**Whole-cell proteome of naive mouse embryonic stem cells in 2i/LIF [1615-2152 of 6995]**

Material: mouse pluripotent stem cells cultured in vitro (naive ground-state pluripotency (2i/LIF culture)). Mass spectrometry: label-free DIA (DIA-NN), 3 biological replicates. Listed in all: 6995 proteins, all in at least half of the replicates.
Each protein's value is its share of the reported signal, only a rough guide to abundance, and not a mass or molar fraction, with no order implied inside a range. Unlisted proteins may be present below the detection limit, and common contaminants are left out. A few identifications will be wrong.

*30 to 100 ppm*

| Symbol | Protein name |
| --- | --- |
| 2310022A10Rik | RIKEN cDNA 2310022A10 gene |
| 3110082I17Rik | RIKEN cDNA 3110082I17 gene |
| Aacs | Acetoacetyl-CoA synthetase |
| Abt1 | Activator of basal transcription 1 |
| Acaa2 | 3-ketoacyl-CoA thiolase, mitochondrial |
| Acot7 | Cytosolic acyl coenzyme A thioester hydrolase |
| Actr1a | Alpha-centractin |
| Actr1b | Beta-centractin |
| Ado | 2-aminoethanethiol dioxygenase |
| Adprh | ADP-ribosylhydrolase ARH1 |
| Adprs | ADP-ribosylhydrolase ARH3 |
| Adrm1 | Proteasomal ubiquitin receptor ADRM1 |
| Afg2a | ATPase family gene 2 protein homolog A |
| Agfg1 | Arf-GAP domain and FG repeat-containing protein 1 |
| Agk | Acylglycerol kinase, mitochondrial |
| Ago2 | Protein argonaute-2 |
| Agps | Alkyldihydroxyacetonephosphate synthase, peroxisomal |
| Ahctf1 | Protein ELYS |
| Aimp2 | Aminoacyl tRNA synthase complex-interacting multifunctional protein 2 |
| Aip | AH receptor-interacting protein |
| Akt1 | RAC-alpha serine/threonine-protein kinase |
| Alad | Delta-aminolevulinic acid dehydratase |
| Aldh1l1 | Cytosolic 10-formyltetrahydrofolate dehydrogenase |
| Aldh7a1 | Alpha-aminoadipic semialdehyde dehydrogenase |
| Alg13 | UDP-N-acetylglucosamine transferase subunit ALG13 |
| Amot | Angiomotin |
| Ankhd1 | Ankyrin repeat and KH domain-containing 1 |
| Ankrd17 | Ankyrin repeat domain-containing protein 17 |
| Anxa4 | Annexin A4 |
| Ap1g1 | AP-1 complex subunit gamma-1 |
| Ap1m1 | AP-1 complex subunit mu-1 |
| Ap2a1 | AP-2 complex subunit alpha-1 |
| Ap3b1 | AP-3 complex subunit beta-1 |
| Ap3d1 | AP-3 complex subunit delta-1 |
| Apobec3 | DNA dC->dU-editing enzyme APOBEC-3 |
| Apoe | Apolipoprotein E |
| Apool | MICOS complex subunit Mic27 |
| Arf6 | ADP-ribosylation factor 6 |
| Arhgap1 | Rho GTPase-activating protein 1 |
| Arhgap17 | Rho GTPase-activating protein 17 |
| Arid1a | AT-rich interactive domain-containing protein 1A |
| Arl6 | ADP-ribosylation factor-like protein 6 |
| Armc8 | Armadillo repeat-containing protein 8 |
| Asah1 | Acid ceramidase |
| Asph | Aspartyl/asparaginyl beta-hydroxylase |
| Aspscr1 | Tether containing UBX domain for GLUT4 |
| Atm | Serine-protein kinase ATM |
| Atp1a4 | Sodium/potassium-transporting ATPase subunit alpha-4 |
| Atp2b1 | Plasma membrane calcium-transporting ATPase 1 |
| Atp6v1c1 | V-type proton ATPase subunit C 1 |
| Aurkb | Aurora kinase B |
| Baiap2 | BAR/IMD domain-containing adapter protein 2 |
| Bcas3 | BCAS3 microtubule associated cell migration factor |
| Bid | BH3-interacting domain death agonist |
| Bptf | Bromodomain PHD finger transcription factor |
| Brd3 | Bromodomain-containing protein 3 |
| Brox | BRO1 domain-containing protein BROX |
| Bud31 | Protein BUD31 homolog |
| C1d | Nuclear nucleic acid-binding protein C1D |
| Cab39 | Calcium-binding protein 39 |
| Calb2 | Calretinin |
| Capn1 | Calpain-1 catalytic subunit |
| Carnmt1 | Carnosine N-methyltransferase |
| Cc2d1b | Coiled-coil and C2 domain-containing protein 1B |
| Ccar2 | Cell cycle and apoptosis regulator protein 2 |
| Ccna2 | Cyclin-A2 |
| Ccnb1 | G2/mitotic-specific cyclin-B1 |
| Cdc16 | Cell division cycle protein 16 homolog |
| Cdc40 | Pre-mRNA-processing factor 17 |
| Cdca5 | Sororin |
| Cdca8 | Borealin |
| Cdk2 | Cyclin-dependent kinase 2 |
| Cdk2ap1 | Cyclin-dependent kinase 2-associated protein 1 |
| Cdk9 | Cyclin-dependent kinase 9 |
| Cenpv | Centromere protein V |
| Cept1 | Choline/ethanolaminephosphotransferase 1 |
| Cfap20 | Cilia- and flagella-associated protein 20 |
| Cfl2 | Cofilin-2 |
| Champ1 | Chromosome alignment-maintaining phosphoprotein 1 |
| Chchd4 | Mitochondrial intermembrane space import and assembly protein 40 |
| Chmp2a | Charged multivesicular body protein 2a |
| Chmp3 | Charged multivesicular body protein 3 |
| Chtop | Chromatin target of PRMT1 protein |
| Ckap4 | Cytoskeleton-associated protein 4 |
| Cks2 | Cyclin-dependent kinases regulatory subunit 2 |
| Clpb | Mitochondrial disaggregase |
| Cluh | Clustered mitochondria protein homolog |
| Coa7 | Cytochrome c oxidase assembly factor 7 |
| Coil | Coilin |
| Cops6 | COP9 signalosome complex subunit 6 |
| Cops7a | COP9 signalosome complex subunit 7a |
| Cpne3 | Copine-3 |
| Cpsf1 | Cleavage and polyadenylation specificity factor subunit 1 |
| Cpsf3 | Cleavage and polyadenylation specificity factor subunit 3 |
| Cpsf4 | Cleavage and polyadenylation specificity factor subunit 4 |
| Crabp1 | Cellular retinoic acid-binding protein 1 |
| Crmp1 | Dihydropyrimidinase-related protein 1 |
| Cryzl1 | Quinone oxidoreductase-like protein 1 |
| Csnk2a2 | Casein kinase II subunit alpha' |
| Ctcf | Transcriptional repressor CTCF |
| Ctdp1 | RNA polymerase II subunit A C-terminal domain phosphatase |
| Ctsa | Lysosomal protective protein |
| Ctsz | Cathepsin Z |
| Cul3 | Cullin-3 |
| Cuta | Protein CutA |
| Cwc27 | Spliceosome-associated protein CWC27 homolog |
| Cyb5a | Cytochrome b5 |
| Cyrib | CYFIP-related Rac1 interactor B |
| Czib | CXXC motif containing zinc binding protein |
| Dbnl | Drebrin-like protein |
| Dbr1 | Lariat debranching enzyme |
| Dbt | Lipoamide acyltransferase component of branched-chain alpha-keto acid dehydrogenase complex, mitochondrial |
| Dcakd | Dephospho-CoA kinase domain-containing protein |
| Dclk2 | Serine/threonine-protein kinase DCLK2 |
| Dctn1 | Dynactin subunit 1 |
| Ddah1 | N(G),N(G)-dimethylarginine dimethylaminohydrolase 1 |
| Ddx10 | Probable ATP-dependent RNA helicase DDX10 |
| Ddx41 | Probable ATP-dependent RNA helicase DDX41 |
| Ddx47 | Probable ATP-dependent RNA helicase DDX47 |
| Ddx51 | ATP-dependent RNA helicase DDX51 |
| Ddx54 | ATP-dependent RNA helicase DDX54 |
| Decr1 | 2,4-dienoyl-CoA reductase [(3E)-enoyl-CoA-producing], mitochondrial |
| Denr | Density-regulated protein |
| Dhrs7b | Dehydrogenase/reductase SDR family member 7B |
| Dhx36 | ATP-dependent DNA/RNA helicase DHX36 |
| Dhx37 | DEAH (Asp-Glu-Ala-His) box polypeptide 37 |
| Diaph1 | Protein diaphanous homolog 1 |
| Dido1 | Death-inducer obliterator 1 |
| Dimt1 | Dimethyladenosine transferase |
| Dlg1 | Disks large homolog 1 |
| Dmtn | Dematin |
| Dnaja3 | DnaJ homolog subfamily A member 3, mitochondrial |
| Dnajb6 | DnaJ homolog subfamily B member 6 |
| Dnajc17 | DnaJ homolog subfamily C member 17 |
| Dnajc2 | DnaJ homolog subfamily C member 2 |
| Dnmt3b | DNA (cytosine-5)-methyltransferase 3B |
| Dnpep | Aspartyl aminopeptidase |
| Dpf2 | Zinc finger protein ubi-d4 |
| Dppa4 | Developmental pluripotency-associated protein 4 |
| Dus3l | tRNA-dihydrouridine(47) synthase [NAD(P)(+)]-like |
| Efhd2 | EF-hand domain-containing protein D2 |
| Efl1 | Elongation factor-like GTPase 1 |
| Eif1ad | Probable RNA-binding protein EIF1AD |
| Eif2b2 | Translation initiation factor eIF2B subunit beta |
| Eif2b4 | Translation initiation factor eIF2B subunit delta |
| Eif2b5 | Translation initiation factor eIF2B subunit epsilon |
| Eif2d | Eukaryotic translation initiation factor 2D |
| Eif4a2 | Eukaryotic initiation factor 4A-II |
| Elac2 | Zinc phosphodiesterase ELAC protein 2 |
| Emd | Emerin |
| Eml4 | Echinoderm microtubule-associated protein-like 4 |
| Eppk1 | Epiplakin |
| Eps15l1 | Epidermal growth factor receptor substrate 15-like 1 |
| Ercc4 | DNA repair endonuclease XPF |
| Eri1 | 3'-5' exoribonuclease 1 |
| Erp44 | Endoplasmic reticulum resident protein 44 |
| Esf1 | ESF1 homolog |
| Exoc4 | Exocyst complex component 4 |
| Ezh2 | Histone-lysine N-methyltransferase EZH2 |
| Fabp5 | Fatty acid-binding protein 5 |
| Faf1 | FAS-associated factor 1 |
| Faf2 | FAS-associated factor 2 |
| Fah | Fumarylacetoacetase |
| Fam162a | Protein FAM162A |
| Fam169a | Soluble lamin-associated protein of 75 kDa |
| Far1 | Fatty acyl-CoA reductase 1 |
| Fbxo22 | F-box only protein 22 |
| Fkbp1b | Peptidyl-prolyl cis-trans isomerase FKBP1B |
| Fmr1 | Fragile X messenger ribonucleoprotein 1 |
| Fto | Alpha-ketoglutarate-dependent dioxygenase FTO |
| Gab1 | GRB2-associated-binding protein 1 |
| Gabpa | GA-binding protein alpha chain |
| Galm | Galactose mutarotase |
| Gatad2b | Transcriptional repressor p66-beta |
| Gcat | 2-amino-3-ketobutyrate coenzyme A ligase, mitochondrial |
| Gcc2 | GRIP and coiled-coil domain-containing protein 2 |
| Gcdh | Glutaryl-CoA dehydrogenase, mitochondrial |
| Gclc | Glutamate--cysteine ligase catalytic subunit |
| Gdf3 | Growth/differentiation factor 3 |
| Gemin5 | Gem-associated protein 5 |
| Gfm2 | Ribosome-releasing factor 2, mitochondrial |
| Gins3 | DNA replication complex GINS protein PSF3 |
| Gipc1 | PDZ domain-containing protein GIPC1 |
| Glipr2 | Golgi-associated plant pathogenesis-related protein 1 |
| Glrx | Glutaredoxin-1 |
| Gls | Glutaminase kidney isoform, mitochondrial |
| Gm11214 | Predicted gene 11214 |
| Gmppb | Mannose-1-phosphate guanylyltransferase catalytic subunit beta |
| Gna11 | Guanine nucleotide-binding protein subunit alpha-11 |
| Gorasp2 | Golgi reassembly-stacking protein 2 |
| Gpkow | G-patch domain and KOW motifs-containing protein |
| Grn | Progranulin |
| Gsk3b | Glycogen synthase kinase-3 beta |
| Gstm2 | Glutathione S-transferase Mu 2 |
| Gsto1 | Glutathione S-transferase omega-1 |
| Guk1 | Guanylate kinase |
| H1-6 | Histone H1t |
| H2ac20/Hist2h2aa1 | Histone H2A type 2-C |
| Haus6 | HAUS augmin-like complex, subunit 6 |
| Hexa | Beta-hexosaminidase subunit alpha |
| Hibadh | 3-hydroxyisobutyrate dehydrogenase, mitochondrial |
| Hmgb3 | High mobility group protein B3 |
| Hmgcl | Hydroxymethylglutaryl-CoA lyase, mitochondrial |
| Hmox1 | Heme oxygenase 1 |
| Hmox2 | Heme oxygenase 2 |
| Hs1bp3 | HCLS1-binding protein 3 |
| Hsd17b12 | Very-long-chain 3-oxoacyl-CoA reductase |
| Hspb8 | Heat shock protein beta-8 |
| Hspbap1 | HSPB1-associated protein 1 |
| Htatsf1 | 17S U2 SnRNP complex component HTATSF1 |
| Iars2 | Isoleucine--tRNA ligase, mitochondrial |
| Icam1 | Intercellular adhesion molecule 1 |
| Ifi30 | Gamma-interferon-inducible lysosomal thiol reductase |
| Ifitm2 | Interferon-induced transmembrane protein 2 |
| Ifitm3 | Interferon-induced transmembrane protein 3 |
| Ilk | Scaffold protein ILK |
| Ing5 | Inhibitor of growth protein 5 |
| Inpp5f | Phosphatidylinositide phosphatase SAC2 |
| Ints9 | Integrator complex subunit 9 |
| Ipo4 | Importin-4 |
| Ipo9 | Importin-9 |
| Iqgap2 | Ras GTPase-activating-like protein IQGAP2 |
| Irf2bpl | Probable E3 ubiquitin-protein ligase IRF2BPL |
| Jpt1 | Jupiter microtubule associated homolog 1 |
| Kank2 | KN motif and ankyrin repeat domain-containing protein 2 |
| Kat14 | Cysteine-rich protein 2-binding protein |
| Kat7 | Histone acetyltransferase KAT7 |
| Kdm1a | Lysine-specific histone demethylase 1A |
| Kdm2a | Lysine-specific demethylase 2A |
| Kdm3a | Lysine-specific demethylase 3A |
| Kdm3b | Lysine-specific demethylase 3B |
| Kif11 | Kinesin-like protein KIF11 |
| Kifc1 | Kinesin-like protein KIFC1 |
| Kri1 | Protein KRI1 homolog |
| Lamtor2 | Ragulator complex protein LAMTOR2 |
| Las1l | Ribosomal biogenesis protein LAS1L |
| Lcmt1 | Leucine carboxyl methyltransferase 1 |
| Lig3 | DNA ligase 3 |
| Lire1 | LINE-1 retrotransposable element ORF1 protein |
| LRWD1 | Leucine-rich repeat and WD repeat-containing protein 1 |
| Lsm1 | U6 snRNA-associated Sm-like protein LSm1 |
| Lsm3 | U6 snRNA-associated Sm-like protein LSm3 |
| Ltv1 | Protein LTV1 homolog |
| Luc7l3 | Luc7-like protein 3 |
| Lyplal1 | Lysophospholipase-like protein 1 |
| Lztfl1 | Leucine zipper transcription factor-like protein 1 |
| Macroh2a2 | Core histone macro-H2A.2 |
| Mad1l1 | Mitotic spindle assembly checkpoint protein MAD1 |
| Mad2l1 | Mitotic spindle assembly checkpoint protein MAD2A |
| Map1b | Microtubule-associated protein 1B |
| Max | Protein max |
| Mcts2 | Malignant T-cell-amplified sequence 2 |
| Mdc1 | Mediator of DNA damage checkpoint protein 1 |
| Mdn1 | Midasin |
| Mfap1a/Mfap1b | Microfibrillar-associated protein 1A |
| Mga | MAX gene-associated protein |
| Micos13 | MICOS complex subunit MIC13 |
| Mlec | Malectin |
| Mmut | Methylmalonyl-CoA mutase, mitochondrial |
| Mnat1 | CDK-activating kinase assembly factor MAT1 |
| Mob1b/Mob1a | MOB kinase activator 1B |
| Morc3 | MORC family CW-type zinc finger protein 3 |
| Mphosph6 | M-phase phosphoprotein 6 |
| Mre11 | Double-strand break repair protein MRE11 |
| Mri1 | Methylthioribose-1-phosphate isomerase |
| Mrm3 | rRNA methyltransferase 3, mitochondrial |
| Mrpl1 | Large ribosomal subunit protein uL1m |
| Mrpl11 | Large ribosomal subunit protein uL11m |
| Mrpl15 | Large ribosomal subunit protein uL15m |
| Mrpl18 | Large ribosomal subunit protein uL18m |
| Mrpl22 | Large ribosomal subunit protein uL22m |
| Mrpl3 | Large ribosomal subunit protein uL3m |
| Mrpl45 | Large ribosomal subunit protein mL45 |
| Mrpl50 | Large ribosomal subunit protein mL50 |
| Mrps10 | Small ribosomal subunit protein uS10m |
| Mrps28 | Small ribosomal subunit protein bS1m |
| Mrps35 | Small ribosomal subunit protein mS35 |
| Mrps5 | Small ribosomal subunit protein uS5m |
| Msi2 | RNA-binding protein Musashi homolog 2 |
| Mycbp | c-Myc-binding protein |
| Myh10 | Myosin-10 |
| Myo1b | Unconventional myosin-Ib |
| Naa25 | N-alpha-acetyltransferase 25, NatB auxiliary subunit |
| Naa40 | N-alpha-acetyltransferase 40 |
| Napg | Gamma-soluble NSF attachment protein |
| Naxe | NAD(P)H-hydrate epimerase |
| Ncbp1 | Nuclear cap-binding protein subunit 1 |
| Ncbp2 | Nuclear cap-binding protein subunit 2 |
| Ncbp3 | Nuclear cap-binding protein subunit 3 |
| Ndufa5 | NADH dehydrogenase [ubiquinone] 1 alpha subcomplex subunit 5 |
| Ndufa7 | NADH dehydrogenase [ubiquinone] 1 alpha subcomplex subunit 7 |
| Ndufb1 | NADH dehydrogenase [ubiquinone] 1 beta subcomplex subunit 1 |
| Ndufb4 | NADH dehydrogenase [ubiquinone] 1 beta subcomplex subunit 4 |
| Ndufb5 | NADH dehydrogenase [ubiquinone] 1 beta subcomplex subunit 5, mitochondrial |
| Ndufb9 | NADH dehydrogenase [ubiquinone] 1 beta subcomplex subunit 9 |
| Ndufs5 | NADH dehydrogenase [ubiquinone] iron-sulfur protein 5 |
| Ndufs6 | NADH dehydrogenase [ubiquinone] iron-sulfur protein 6, mitochondrial |
| Necap1 | Adaptin ear-binding coat-associated protein 1 |
| Ngdn | Neuroguidin |
| Nmral1 | NmrA-like family domain-containing protein 1 |
| Nmt2 | Glycylpeptide N-tetradecanoyltransferase 2 |
| Noc3l | Nucleolar complex protein 3 homolog |
| Nol6 | Nucleolar protein 6 |
| Nol8 | Nucleolar protein 8 |
| Nol9 | Polynucleotide 5'-hydroxyl-kinase NOL9 |
| Nomo1 | BOS complex subunit NOMO1 |
| Nop9 | Nucleolar protein 9 |
| Nras | GTPase NRas |
| Nub1 | NEDD8 ultimate buster 1 |
| Nubp2 | Cytosolic Fe-S cluster assembly factor NUBP2 |
| Nucb1 | Nucleobindin-1 |
| Nudcd1 | NudC domain-containing protein 1 |
| Nudcd3 | NudC domain-containing protein 3 |
| Nudt9 | ADP-ribose pyrophosphatase, mitochondrial |
| Nup210 | Nuclear pore membrane glycoprotein 210 |
| Nup35 | Nucleoporin NUP35 |
| Nup58 | Nucleoporin p58/p45 |
| Nup85 | Nuclear pore complex protein Nup85 |
| Ogdhl | Ogdhl protein |
| Orc2 | Origin recognition complex subunit 2 |
| Orc6 | Origin recognition complex subunit 6 |
| Otud4 | OTU domain-containing protein 4 |
| Oxct1 | Succinyl-CoA:3-ketoacid coenzyme A transferase 1, mitochondrial |
| Paf1 | RNA polymerase II-associated factor 1 homolog |
| Pam16 | Mitochondrial import inner membrane translocase subunit TIM16 |
| Paox | Peroxisomal N(1)-acetyl-spermine/spermidine oxidase |
| Papola | Poly(A) polymerase alpha |
| Parn | Poly(A)-specific ribonuclease PARN |
| Pcca | Propionyl-CoA carboxylase alpha chain, mitochondrial |
| Pck2 | Phosphoenolpyruvate carboxykinase [GTP], mitochondrial |
| Pcmt1 | Protein-L-isoaspartate(D-aspartate) O-methyltransferase |
| Pdcd6 | Programmed cell death protein 6 |
| Pdhx | Pyruvate dehydrogenase protein X component, mitochondrial |
| Pdlim5 | PDZ and LIM domain protein 5 |
| Pds5b | Sister chromatid cohesion protein PDS5 homolog B |
| Pdxdc1 | Pyridoxal-dependent decarboxylase domain-containing protein 1 |
| Pecam1 | Platelet endothelial cell adhesion molecule |
| Pecr | Peroxisomal trans-2-enoyl-CoA reductase |
| Pgpep1 | Pyroglutamyl-peptidase 1 |
| Phf2 | Lysine-specific demethylase PHF2 |
| Phf6 | PHD finger protein 6 |
| Phpt1 | 14 kDa phosphohistidine phosphatase |
| Plcb3 | 1-phosphatidylinositol 4,5-bisphosphate phosphodiesterase beta-3 |
| Plec | Plectin |
| Plekha2 | Pleckstrin homology domain-containing family A member 2 |
| Plekha7 | Pleckstrin homology domain-containing family A member 7 |
| Plod3 | Multifunctional procollagen lysine hydroxylase and glycosyltransferase LH3 |
| Plrg1 | Pleiotropic regulator 1 |
| Pls3 | Plastin-3 |
| Pml | Protein PML |
| Pmpcb | Mitochondrial-processing peptidase subunit beta |
| Pola1 | DNA polymerase alpha catalytic subunit |
| Pold2 | DNA polymerase delta subunit 2 |
| Pold3 | DNA polymerase delta subunit 3 |
| Poldip2 | Polymerase delta-interacting protein 2 |
| Polr1e | DNA-directed RNA polymerase I subunit RPA49 |
| Polr1g | DNA-directed RNA polymerase I subunit RPA34 |
| Polr2j | DNA-directed RNA polymerase II subunit RPB11 |
| Pop4 | Ribonuclease P protein subunit p29 |
| Por | NADPH--cytochrome P450 reductase |
| Ppic | Peptidyl-prolyl cis-trans isomerase C |
| Ppig | Peptidyl-prolyl cis-trans isomerase G |
| Ppil3 | Peptidyl-prolyl cis-trans isomerase-like 3 |
| Ppil4 | Peptidyl-prolyl cis-trans isomerase-like 4 |
| Ppm1a | Protein phosphatase 1A |
| Ppme1 | Protein phosphatase methylesterase 1 |
| Ppp1r14b | Protein phosphatase 1 regulatory subunit 14B |
| Ppp1r8 | Nuclear inhibitor of protein phosphatase 1 |
| Ppp2cb | Serine/threonine-protein phosphatase 2A catalytic subunit beta isoform |
| Ppp2r1b | Serine/threonine-protein phosphatase 2A 65 kDa regulatory subunit A beta isoform |
| Ppp2r5c | Serine/threonine-protein phosphatase 2A 56 kDa regulatory subunit gamma isoform |
| Ppp4r3a | Serine/threonine-protein phosphatase 4 regulatory subunit 3A |
| Ppp5c | Serine/threonine-protein phosphatase 5 |
| Ppp6c | Serine/threonine-protein phosphatase 6 catalytic subunit |
| Prkar1a | cAMP-dependent protein kinase type I-alpha regulatory subunit |
| Prmt3 | Protein arginine N-methyltransferase 3 |
| Prpf38a | Pre-mRNA-splicing factor 38A |
| Prrc2a | Protein PRRC2A |
| Prune1 | Exopolyphosphatase PRUNE1 |
| Psmd10 | 26S proteasome non-ATPase regulatory subunit 10 |
| Psme2 | Proteasome activator complex subunit 2 |
| Ptk7 | Inactive tyrosine-protein kinase 7 |
| Ptpa | Serine/threonine-protein phosphatase 2A activator |
| Ptpn6 | Tyrosine-protein phosphatase non-receptor type 6 |
| Pttg1ip | Pituitary tumor-transforming gene 1 protein-interacting protein |
| Pura | Transcriptional activator protein Pur-alpha |
| Pus7 | Pseudouridylate synthase 7 homolog |
| Pwp2 | Periodic tryptophan protein 2 homolog |
| Qprt | Nicotinate-nucleotide pyrophosphorylase [carboxylating] |
| Qtrt1 | Queuine tRNA-ribosyltransferase catalytic subunit 1 |
| Rab33b | Ras-related protein Rab-33B |
| Rab9a | Ras-related protein Rab-9A |
| Rabggtb | Geranylgeranyl transferase type-2 subunit beta |
| Racgap1 | Rac GTPase-activating protein 1 |
| Ralb | Ras-related protein Ral-B |
| Rbm19 | Probable RNA-binding protein 19 |
| Rbm26 | RNA-binding protein 26 |
| Rbm28 | RNA-binding protein 28 |
| Rbm34 | RNA-binding protein 34 |
| Rbm42 | RNA-binding protein 42 |
| Rcor2 | REST corepressor 2 |
| Rdh11 | Retinol dehydrogenase 11 |
| Recql5 | ATP-dependent DNA helicase Q5 |
| Rnaseh2b | Ribonuclease H2 subunit B |
| Rpap3 | RNA polymerase II-associated protein 3 |
| Rpe | Ribulose-phosphate 3-epimerase |
| Rpl10l | Large ribosomal subunit protein uL16-like |
| Rpl3l | Large ribosomal subunit protein uL3-like |
| Rpp30 | Ribonuclease P protein subunit p30 |
| Rpp38 | Ribonuclease P protein subunit p38 |
| Rsf1 | Remodeling and spacing factor 1 |
| RtcA | RNA 3'-terminal phosphate cyclase |
| Rtf1 | RNA polymerase-associated protein RTF1 homolog |
| Sall1 | Sal-like protein 1 |
| Sap30bp | SAP30-binding protein |
| Scaf11 | SR-related CTD-associated factor 11 |
| Scamp3 | Secretory carrier-associated membrane protein 3 |
| Scpep1 | Retinoid-inducible serine carboxypeptidase |
| Scrib | Protein scribble homolog |
| Sde2 | Splicing regulator SDE2 |
| Sdhaf4 | Succinate dehydrogenase assembly factor 4, mitochondrial |
| Sec13 | Protein SEC13 homolog |
| Sec23a | Protein transport protein Sec23A |
| Sec23ip | SEC23-interacting protein |
| Sec24c | Sec24-related gene family, member C (S. cerevisiae) |
| Sec31a | Protein transport protein Sec31A |
| Seh1l | Nucleoporin SEH1 |
| Setdb1 | Histone-lysine N-methyltransferase SETDB1 |
| Sf3a2 | Splicing factor 3A subunit 2 |
| Sgpl1 | Sphingosine-1-phosphate lyase 1 |
| Slc12a2 | Solute carrier family 12 member 2 |
| Slc12a7 | Solute carrier family 12 member 7 |
| Slc25a1 | Tricarboxylate transport protein, mitochondrial |
| Slc25a11 | Mitochondrial 2-oxoglutarate/malate carrier protein |
| Slc4a1ap | Solute carrier family 4 (anion exchanger), member 1, adaptor protein |
| Slc7a1 | High affinity cationic amino acid transporter 1 |
| Slirp | SRA stem-loop-interacting RNA-binding protein, mitochondrial |
| Slx9 | Ribosome biogenesis protein SLX9 homolog |
| Smap | Small acidic protein |
| Smchd1 | Structural maintenance of chromosomes flexible hinge domain-containing protein 1 |
| Smpd4 | Sphingomyelin phosphodiesterase 4 |
| Smyd5 | Protein-lysine N-trimethyltransferase SMYD5 |
| Snap23 | Synaptosomal-associated protein 23 |
| Spag7 | Sperm-associated antigen 7 |
| Spcs1 | Signal peptidase complex subunit 1 |
| Spryd4 | SPRY domain-containing protein 4 |
| Srbd1 | S1 RNA-binding domain-containing protein 1 |
| Srp68 | Signal recognition particle subunit SRP68 |
| Srp72 | Signal recognition particle subunit SRP72 |
| Srp9 | Signal recognition particle 9 kDa protein |
| Srpk1 | SRSF protein kinase 1 |
| Srsf4 | Serine/arginine-rich splicing factor 4 |
| Stam | Signal transducing adapter molecule 1 |
| Stat3 | Signal transducer and activator of transcription 3 |
| Stk38 | Serine/threonine-protein kinase 38 |
| Stub1 | E3 ubiquitin-protein ligase CHIP |
| Stxbp2 | Syntaxin-binding protein 2 |
| Suds3 | Sin3 histone deacetylase corepressor complex component SDS3 |
| Supv3l1 | ATP-dependent RNA helicase SUPV3L1, mitochondrial |
| Swi5 | DNA repair protein SWI5 homolog |
| Taf10 | Transcription initiation factor TFIID subunit 10 |
| Tbc1d15 | TBC1 domain family member 15 |
| Tbc1d2b | TBC1 domain family member 2B |
| Tbcb | Tubulin-folding cofactor B |
| Tbl1xr1 | F-box-like/WD repeat-containing protein TBL1XR1 |
| Tbl3 | Transducin beta-like protein 3 |
| Tcea3 | Transcription elongation factor A protein 3 |
| Tdp2 | Tyrosyl-DNA phosphodiesterase 2 |
| Tex10 | Testis-expressed protein 10 |
| Tfam | Transcription factor A, mitochondrial |
| Tfdp1 | Transcription factor Dp-1 |
| Thoc2 | THO complex subunit 2 |
| Thoc5 | THO complex subunit 5 homolog |
| Thyn1 | Thymocyte nuclear protein 1 |
| Timeless | Protein timeless homolog |
| Tiprl | TIP41-like protein |
| Tjp1 | Tight junction protein 1 |
| Tkfc | Triokinase/FMN cyclase |
| Tmco1 | Calcium load-activated calcium channel |
| Tmem131 | Transmembrane protein 131 |
| Tmod3 | Tropomodulin-3 |
| Tmx3 | Protein disulfide-isomerase TMX3 |
| Tomm7 | Mitochondrial import receptor subunit TOM7 homolog |
| Topbp1 | DNA topoisomerase 2-binding protein 1 |
| Tox4 | TOX high mobility group box family member 4 |
| Tp53bp1 | TP53-binding protein 1 |
| Tpd52l2 | Tumor protein D54 |
| Tpmt | Thiopurine S-methyltransferase |
| Tpx2 | Targeting protein for Xklp2 |
| Trim24 | Transcription intermediary factor 1-alpha |
| Trim71 | E3 ubiquitin-protein ligase TRIM71 |
| Trip10 | Cdc42-interacting protein 4 |
| Ttc1 | Tetratricopeptide repeat protein 1 |
| Ttc39b | Tetratricopeptide repeat protein 39B |
| Twf2 | Twinfilin-2 |
| Txn2 | Thioredoxin, mitochondrial |
| Txndc9 | Thioredoxin domain-containing protein 9 |
| Txnl4a | Thioredoxin-like protein 4A |
| Uba6 | Ubiquitin-like modifier-activating enzyme 6 |
| Ubap2l | Ubiquitin-associated protein 2-like |
| Ube4b | Ubiquitin conjugation factor E4 B |
| Ubl5 | Ubiquitin-like protein 5 |
| Ubr2 | E3 ubiquitin-protein ligase UBR2 |
| Ufd1 | Ubiquitin recognition factor in ER-associated degradation protein 1 |
| Uso1 | General vesicular transport factor p115 |
| Usp15 | Ubiquitin carboxyl-terminal hydrolase 15 |
| Usp19 | Ubiquitin carboxyl-terminal hydrolase 19 |
| Usp28 | Ubiquitin carboxyl-terminal hydrolase 28 |
| Utp11 | Probable U3 small nucleolar RNA-associated protein 11 |
| Utp18 | U3 small nucleolar RNA-associated protein 18 homolog |
| Utp3 | Something about silencing protein 10 |
| Vamp3 | Vesicle-associated membrane protein 3 |
| Vps25 | Vacuolar protein-sorting-associated protein 25 |
| Wbp11 | WW domain-binding protein 11 |
| Wdr55 | WD repeat-containing protein 55 |
| Wdr74 | WD repeat-containing protein 74 |
| Wdr76 | WD repeat-containing protein 76 |
| Wdtc1 | WD and tetratricopeptide repeats protein 1 |
| Wrnip1 | ATPase WRNIP1 |
| Wtap | Pre-mRNA-splicing regulator WTAP |
| Xab2 | Pre-mRNA-splicing factor SYF1 |
| Xpot | Exportin-T |
| Xrcc1 | DNA repair protein XRCC1 |
| Yme1l1 | ATP-dependent zinc metalloprotease YME1L1 |
| Ythdc1 | YTH domain-containing protein 1 |
| Yy1 | Transcriptional repressor protein YY1 |
| Zc3h11a | Zinc finger CCCH domain-containing protein 11A |
| Zc3h13 | Zinc finger CCCH domain-containing protein 13 |
| Zfhx4 | Zinc finger homeobox protein 4 |
| Zfp638 | Zinc finger protein 638 |
| Zfp777 | Zinc finger protein 777 |
| Zfr | Zinc finger RNA-binding protein |
| Zic2 | Zinc finger protein ZIC 2 |
| Zmym4 | Zinc finger MYM-type protein 4 |
| Znf512 | Zinc finger protein 512 |
| Znf518b | Zinc finger protein 518B |
| Znf622 | Cytoplasmic 60S subunit biogenesis factor ZNF622 |
| Znrd2 | Protein ZNRD2 |